## AUNIP – Aurora kinase A- and ninein-interacting protein, Homo sapiens [Q9H7T9]

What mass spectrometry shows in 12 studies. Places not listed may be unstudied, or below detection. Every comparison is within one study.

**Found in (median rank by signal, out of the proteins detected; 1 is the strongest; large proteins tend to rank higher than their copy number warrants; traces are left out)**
  glioma stem cells [#4400 of 7000 (1 study)]
  Flp-In T-REx 293 cells [#5800 of 8300 (1 study)]

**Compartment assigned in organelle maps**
  nucleus [NCI-H2009 cells]

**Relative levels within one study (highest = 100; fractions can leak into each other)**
  SUM149PT cells 100, BT-20 cells 96, CAL-51 cells 85, HCC1143 cells 67, down to T47D cells 34

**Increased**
  MG132 vs DMSO in complete medium [human HEK293T cells]: 1.9-fold (n=4)
  MG132 vs DMSO in cysteine-free medium [human HEK293T cells]: 1.6-fold (n=4)

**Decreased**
  gefitinib (48 h) vs untreated, both with control siRNA [human A431 epidermoid carcinoma cells]: 1.7-fold (n=3)
  gefitinib (48 h) vs untreated, both with BCL6 siRNA [human A431 epidermoid carcinoma cells]: 2.1-fold (n=3)
  10-fold excess cysteine vs complete medium (24 h) [human K562 cells]: 2.2-fold (n=4)
  IFN-γ (48 h) vs no IFN-γ, both with PTP4A1 siRNA [human NCI-H1944 lung adenocarcinoma cells]: 1.3-fold (n=3)
  hypoxia vs normoxia, both at pH 7.4 [human SW1222 colorectal cancer cells]: 2.1-fold (n=3)

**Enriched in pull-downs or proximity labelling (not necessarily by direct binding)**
  anti-IGF2BP3 pull-down vs control IgG, DMSO vehicle [anti-IGF2BP3 or control IgG immunoprecipitates from human HCT116 cells]: quantified only in IGF2BP3 DMSO (n=3)
  anti-IGF2BP3 pull-down with RNase wash vs control IgG, DMSO vehicle [anti-IGF2BP3 or control IgG immunoprecipitates from human HCT116 cells]: quantified only in IGF2BP3 DMSO RNase (n=3)
  BioID-Myc-EYA4 pull-down vs BioID-Myc alone [streptavidin pull-downs of biotinylated proteins from human HEK293T cells expressing BioID-Myc constructs]: 2.8-fold (n=4)
  MAFG miniTurbo pull-down (DMSO) vs NLS-miniTurbo control [streptavidin pull-downs of biotinylated proteins from human HEK293T cells expressing miniTurbo fusions]: quantified only in MAFG DMSO (n=2)
  TurboID-TRIM52 pull-down vs TurboID-EGFP pull-down, both with epoxomicin [streptavidin pull-downs of biotinylated proteins from human RKO cells expressing TurboID-TRIM52 vs streptavidin pull-downs of biotinylated proteins from human RKO cells expressing TurboID-EGFP]: 3.1-fold (n=3)

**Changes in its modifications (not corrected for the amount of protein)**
  S267 phosphorylation (Q9H7T9): copanlisib plus subasumstat (24 h) vs vehicle control (24 h) [human pancreatic ductal adenocarcinoma cells]: 1.9-fold lower (n=3)